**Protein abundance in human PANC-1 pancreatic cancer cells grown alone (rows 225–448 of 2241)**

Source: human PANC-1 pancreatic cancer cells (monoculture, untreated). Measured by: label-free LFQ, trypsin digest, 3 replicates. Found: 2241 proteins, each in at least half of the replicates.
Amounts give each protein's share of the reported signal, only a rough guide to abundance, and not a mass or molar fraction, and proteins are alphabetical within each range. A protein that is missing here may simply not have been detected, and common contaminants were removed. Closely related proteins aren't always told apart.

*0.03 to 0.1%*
Acetyl-CoA acetyltransferase, mitochondrial (ACAT1); Acetyl-CoA acetyltransferase, cytosolic (ACAT2); ATP-citrate synthase (ACLY); Alpha-actinin-1 (ACTN1); Alpha-centractin (ACTR1A); Actin-related protein 2 (ACTR2); Actin-related protein 3 (ACTR3); Alcohol dehydrogenase class-3 (ADH5).
Adenosylhomocysteinase (AHCY); Protein AHNAK2 (AHNAK2); Aminoacyl tRNA synthase complex-interacting multifunctional protein 1 (AIMP1); Adenylate kinase 2, mitochondrial (AK2); THO complex subunit 4 (ALYREF); Annexin A5 (ANXA5); AP-3 complex subunit beta-1 (AP3B1); DNA repair nuclease/redox regulator APEX1 (APEX1).
Actin-related protein 2/3 complex subunit 5 (ARPC5); Bifunctional purine biosynthesis protein ATIC (ATIC); Copper transport protein ATOX1 (ATOX1); ATP synthase F(1) complex subunit alpha, mitochondrial (ATP5F1A); ATP synthase F(1) complex subunit beta, mitochondrial (ATP5F1B); BAG family molecular chaperone regulator 3 (BAG3); Barrier-to-autointegration factor (BANF1); Brain acid soluble protein 1 (BASP1).
BolA-like protein 2 (BOLA2); Transcription factor BTF3 homolog 4 (BTF3L4); Calmodulin-3 (CALM3/CALM2/CALM1); F-actin-capping protein subunit beta (CAPZB); Calcium-regulated heat-stable protein 1 (CARHSP1); Cysteine--tRNA ligase, cytoplasmic (CARS1); Caveolae-associated protein 1 (CAVIN1); Chromobox protein homolog 3 (CBX3).
Cell division control protein 42 homolog (CDC42); Protein CDV3 homolog (CDV3); Cofilin-2 (CFL2); Cysteine and histidine-rich domain-containing protein 1 (CHORDC1); Chloride intracellular channel protein 4 (CLIC4); Clathrin light chain A (CLTA); Clathrin light chain B (CLTB); Clathrin heavy chain 1 (CLTC).
Cytosolic non-specific dipeptidase (CNDP2); Calponin-2 (CNN2); Coronin-1B (CORO1B); Coronin-1C (CORO1C); Cytochrome c oxidase copper chaperone (COX17); Cytochrome c oxidase subunit 6B1 (COX6B1); Cysteine-rich protein 2 (CRIP2); Citrate synthase, mitochondrial (CS).
Exportin-2 (CSE1L); Cysteine and glycine-rich protein 1 (CSRP1); CTP synthase 1 (CTPS1); Cathepsin B (CTSB); Drebrin (DBN1); Drebrin-like protein (DBNL); N(G),N(G)-dimethylarginine dimethylaminohydrolase 1 (DDAH1); D-dopachrome decarboxylase (DDT/DDTL).
Spliceosome RNA helicase DDX39B (DDX39B); 2,4-dienoyl-CoA reductase [(3E)-enoyl-CoA-producing], mitochondrial (DECR1); Dihydrolipoyl dehydrogenase, mitochondrial (DLD); Dihydropyrimidinase-related protein 2 (DPYSL2); Deoxyuridine 5'-triphosphate nucleotidohydrolase, mitochondrial (DUT); Cytoplasmic dynein 1 heavy chain 1 (DYNC1H1); Dynein light chain 1, cytoplasmic (DYNLL1); Enoyl-CoA hydratase, mitochondrial (ECHS1).
Elongation factor 1-alpha 2 (EEF1A2); EH domain-containing protein 1 (EHD1); Eukaryotic translation initiation factor 2 subunit 2 (EIF2S2); Eukaryotic translation initiation factor 2 subunit 3 (EIF2S3/EIF2S3B); Eukaryotic translation initiation factor 3 subunit B (EIF3B); Eukaryotic translation initiation factor 3 subunit C (EIF3C/EIF3CL); Eukaryotic translation initiation factor 3 subunit D (EIF3D); Eukaryotic translation initiation factor 3 subunit E (EIF3E).
Eukaryotic translation initiation factor 3 subunit H (EIF3H); Eukaryotic translation initiation factor 3 subunit I (EIF3I); Eukaryotic translation initiation factor 3 subunit J (EIF3J); Eukaryotic translation initiation factor 4B (EIF4B); Eukaryotic translation initiation factor 4 gamma 1 (EIF4G1); Eukaryotic translation initiation factor 5 (EIF5); Alpha-endosulfine (ENSA); Bifunctional glutamate/proline--tRNA ligase (EPRS1).
Electron transfer flavoprotein subunit alpha, mitochondrial (ETFA); RNA-binding protein EWS (EWSR1); Protein FAM50A (FAM50A); Fatty acid synthase (FASN); rRNA 2'-O-methyltransferase fibrillarin (FBL); Fumarate hydratase, mitochondrial (FH); Peptidyl-prolyl cis-trans isomerase FKBP4 (FKBP4); Far upstream element-binding protein 1 (FUBP1).
Neutral alpha-glucosidase AB (GANAB); Glycine--tRNA ligase (GARS1); Trifunctional purine biosynthetic protein adenosine-3 (GART); Rab GDP dissociation inhibitor alpha (GDI1); Glyoxalase domain-containing protein 4 (GLOD4); Glutaredoxin-3 (GLRX3); GMP synthase [glutamine-hydrolyzing] (GMPS); Aspartate aminotransferase, cytoplasmic (GOT1).
Glyoxylate reductase/hydroxypyruvate reductase (GRHPR); GrpE protein homolog 1, mitochondrial (GRPEL1); Gelsolin (GSN); Eukaryotic peptide chain release factor GTP-binding subunit ERF3A (GSPT1); Glutathione S-transferase omega-1 (GSTO1); Histone H1.2 (H1-2); Histone H1.5 (H1-5); Histone H4 (H4C1).
Trifunctional enzyme subunit alpha, mitochondrial (HADHA); Trifunctional enzyme subunit beta, mitochondrial (HADHB); High mobility group protein B3 (HMGB3); Heterogeneous nuclear ribonucleoprotein A/B (HNRNPAB); Heterogeneous nuclear ribonucleoprotein H (HNRNPH1); Heterogeneous nuclear ribonucleoprotein U (HNRNPU); Hypoxanthine-guanine phosphoribosyltransferase (HPRT1); 3-hydroxyacyl-CoA dehydrogenase type-2 (HSD17B10).
Putative heat shock protein HSP 90-beta 2 (HSP90AB2P); Hypoxia up-regulated protein 1 (HYOU1); Isocitrate dehydrogenase [NADP] cytoplasmic (IDH1); Inosine-5'-monophosphate dehydrogenase 2 (IMPDH2); Immortalization up-regulated protein (IMUP); Importin-7 (IPO7); Ras GTPase-activating-like protein IQGAP1 (IQGAP1); Jupiter microtubule associated homolog 2 (JPT2).
Far upstream element-binding protein 2 (KHSRP); Kinesin-like protein KIFC1 (KIFC1); Importin subunit beta-1 (KPNB1); LIM domain and actin-binding protein 1 (LIMA1); Prelamin-A/C (LMNA); Leucine-rich PPR motif-containing protein, mitochondrial (LRPPRC); Leucine-rich repeat flightless-interacting protein 1 (LRRFIP1); Microtubule-actin cross-linking factor 1, isoforms 1/2/3/4/5 (MACF1).
S-adenosylmethionine synthase isoform type-2 (MAT2A); DNA replication licensing factor MCM5 (MCM5); Mediator of RNA polymerase II transcription subunit 29 (MED29); Large ribosomal subunit protein bL12m (MRPL12); Metallothionein-1E (MT1E/MT1L); C-1-tetrahydrofolate synthase, cytoplasmic (MTHFD1); Myotrophin (MTPN); Myeloid-derived growth factor (MYDGF).
N-alpha-acetyltransferase 10 (NAA10); N-alpha-acetyltransferase 50 (NAA50); Nucleosome assembly protein 1-like 4 (NAP1L4); Nuclear autoantigenic sperm protein (NASP); NSFL1 cofactor p47 (NSFL1C); Nuclear transport factor 2 (NUTF2); Obg-like ATPase 1 (OLA1); Bifunctional phosphoribosylaminoimidazole carboxylase/phosphoribosylaminoimidazole succinocarboxamide synthetase (PAICS).
Serine/threonine-protein kinase PAK 2 (PAK2); Poly(rC)-binding protein 2 (PCBP2/PCBP3); Protein-L-isoaspartate(D-aspartate) O-methyltransferase (PCMT1); 28 kDa heat- and acid-stable phosphoprotein (PDAP1); Programmed cell death protein 5 (PDCD5); Prefoldin subunit 2 (PFDN2); Prefoldin subunit 5 (PFDN5); Prefoldin subunit 6 (PFDN6).
ATP-dependent 6-phosphofructokinase, platelet type (PFKP); Profilin-2 (PFN2); 6-phosphogluconate dehydrogenase, decarboxylating (PGD); Phosphoglucomutase-1 (PGM1); 14 kDa phosphohistidine phosphatase (PHPT1); Plastin-3 (PLS3); Ribonucleases P/MRP protein subunit POP1 (POP1); Protein phosphatase 1 regulatory subunit 14A (PPP1R14A).
Proteasome subunit alpha type-2 (PSMA2); Proteasome subunit alpha type-4 (PSMA4); Proteasome subunit alpha type-6 (PSMA6); Proteasome subunit alpha type-7 (PSMA7); Proteasome subunit beta type-1 (PSMB1); 26S proteasome regulatory subunit 4 (PSMC1); 26S proteasome regulatory subunit 6A (PSMC3); 26S proteasome non-ATPase regulatory subunit 1 (PSMD1).
Proteasome activator complex subunit 1 (PSME1); Proteasome activator complex subunit 2 (PSME2); Polypyrimidine tract-binding protein 1 (PTBP1); Tyrosine-protein phosphatase non-receptor type 11 (PTPN11); Paxillin (PXN); Glycogen phosphorylase, brain form (PYGB); Ran-specific GTPase-activating protein (RANBP1); Transforming protein RhoA (RHOA).
RING finger protein 17 (RNF17); Small ribosomal subunit protein eS12 (RPS12); Ubiquitin-ribosomal protein eS31 fusion protein (RPS27A); Small ribosomal subunit protein eS8 (RPS8); RuvB-like 2 (RUVBL2); SUMO-activating enzyme subunit 1 (SAE1); Secernin-1 (SCRN1); Septin-11 (SEPTIN11).
Septin-2 (SEPTIN2); SERPINE1 mRNA-binding protein 1 (SERBP1); Splicing factor 1 (SF1); S-phase kinase-associated protein 1 (SKP1); SRA stem-loop-interacting RNA-binding protein, mitochondrial (SLIRP); Spermine synthase (SMS); U1 small nuclear ribonucleoprotein C (SNRPC); Small nuclear ribonucleoprotein Sm D2 (SNRPD2).
Small nuclear ribonucleoprotein Sm D3 (SNRPD3); Small nuclear ribonucleoprotein-associated protein N (SNRPN/SNRPB); Superoxide dismutase [Mn], mitochondrial (SOD2); Sorcin (SRI); Signal recognition particle 19 kDa protein (SRP19); Signal recognition particle 9 kDa protein (SRP9); Single-stranded DNA-binding protein, mitochondrial (SSBP1); Heterogeneous nuclear ribonucleoprotein Q (SYNCRIP).
Nesprin-2 (SYNE2); Synemin (SYNM); Threonine--tRNA ligase 1, cytoplasmic (TARS1); Talin-1 (TLN1); Tumor protein D52 (TPD52); Tumor protein D54 (TPD52L2); Tropomyosin alpha-1 chain (TPM1); Tropomyosin beta chain (TPM2).
Tubulin beta-3 chain (TUBB3); Thioredoxin domain-containing protein 12 (TXNDC12); Thioredoxin domain-containing protein 17 (TXNDC17); Thioredoxin-like protein 1 (TXNL1); Splicing factor U2AF 65 kDa subunit (U2AF2); UDP-N-acetylhexosamine pyrophosphorylase (UAP1); SUMO-activating enzyme subunit 2 (UBA2); Ubiquitin-conjugating enzyme E2 L3 (UBE2L3/UBE2L5).
Ubiquitin-conjugating enzyme E2 variant 1 (UBE2V1); UDP-glucose 6-dehydrogenase (UGDH); Prefoldin subunit 3 (VBP1); WD repeat-containing protein 1 (WDR1); Tyrosine--tRNA ligase, cytoplasmic (YARS1); Y-box-binding protein 1 (YBX1); 14-3-3 protein eta (YWHAH); Zyxin (ZYX).